== Serglycin knockout versus wild-type secretome in resting human THP-1 macrophages ==

Serglycin is the main proteoglycan of hematopoietic cells and retains proteases, cytokines and chemokines in secretory granules. A CRISPR/Cas9 frameshift knockout of its gene (SRGN) was made in THP-1 cells. Knockout and wild-type cells were differentiated into resting (M0) macrophage-like cells with PMA, and the proteins they released into serum-free medium were compared.

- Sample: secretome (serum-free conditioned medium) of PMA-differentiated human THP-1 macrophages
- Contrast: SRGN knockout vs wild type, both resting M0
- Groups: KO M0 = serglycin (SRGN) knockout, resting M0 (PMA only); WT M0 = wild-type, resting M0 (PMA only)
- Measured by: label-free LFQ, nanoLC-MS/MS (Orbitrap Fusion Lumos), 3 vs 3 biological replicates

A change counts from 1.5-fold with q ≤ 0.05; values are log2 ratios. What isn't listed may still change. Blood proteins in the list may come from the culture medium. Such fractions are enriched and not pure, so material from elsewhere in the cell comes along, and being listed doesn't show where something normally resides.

Of 1102 proteins compared, none was higher and 1 lower in “KO M0” than in “WT M0”.

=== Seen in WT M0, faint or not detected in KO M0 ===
- SRGN  3/3 replicates

Serglycin was detected in wild-type medium but not in knockout medium, which confirms the knockout at the protein level.